== Fiber-rich versus fiber-free diet: cecal anionic metabolites in germ-free mice ==

Germ-free BALB/c mice were fed either a fiber-rich or a fiber-free diet for 40 days, and charged metabolites in their cecal contents were measured by capillary electrophoresis–mass spectrometry in negative ionization mode. Because no microbes are present, differences reflect the diet itself and host processing rather than bacterial fermentation.

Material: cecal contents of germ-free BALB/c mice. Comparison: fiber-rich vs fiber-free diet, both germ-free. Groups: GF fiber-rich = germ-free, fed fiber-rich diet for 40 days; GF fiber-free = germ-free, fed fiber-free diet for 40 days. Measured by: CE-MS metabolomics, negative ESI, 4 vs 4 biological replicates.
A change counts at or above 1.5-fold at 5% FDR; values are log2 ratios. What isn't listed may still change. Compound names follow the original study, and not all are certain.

Of 50 compounds tested, 7 were higher and 7 lower in “GF fiber-rich” than in “GF fiber-free”.

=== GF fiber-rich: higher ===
Citric acid	+3.6, 4/4 agree
Mucic acid	+3.0, 4/4 agree
Malonic acid	+2.5, 4/4 agree
Gluconic acid	+2.5, 4/4 agree
Allantoic acid	+1.6, 4/4 agree
N-Acetylglutamic acid	+1.0, 4/4 agree

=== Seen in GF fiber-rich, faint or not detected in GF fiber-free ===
Glucaric acid	4/4 replicates

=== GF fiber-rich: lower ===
N-Acetylneuraminic acid	-3.0, 4/4 agree
S-Sulfocysteine	-2.5, 4/4 agree
3-Hydroxybutyric acid	-2.2, 4/4 agree
Glucuronic acid	-2.2, 4/4 agree
Taurocholic acid	-2.2, 4/4 agree
Threonic acid	-0.9, 4/4 agree

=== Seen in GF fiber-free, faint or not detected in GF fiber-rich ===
2-Hydroxybutyric acid	4/4 replicates

Plant-associated acids are higher on the fiber-rich diet, including citrate, mucic (galactaric) acid, glucaric acid and gluconic acid. N-acetylneuraminic acid and glucuronic acid are lower on it. The two diets may differ in ingredients besides fiber, so not every change can be attributed to fiber.